## Large ribosomal subunit protein eL38 (rpl-38), Neurospora crassa

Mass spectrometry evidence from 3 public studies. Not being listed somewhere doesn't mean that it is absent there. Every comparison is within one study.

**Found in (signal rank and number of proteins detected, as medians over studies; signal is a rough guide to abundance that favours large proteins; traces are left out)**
* cultured cells: rank 310 of 3200 (2 studies, 200 to 420)
* mycelium: rank 1000 of 3600 (1 study)
* conidia: rank 1300 of 3600 (1 study)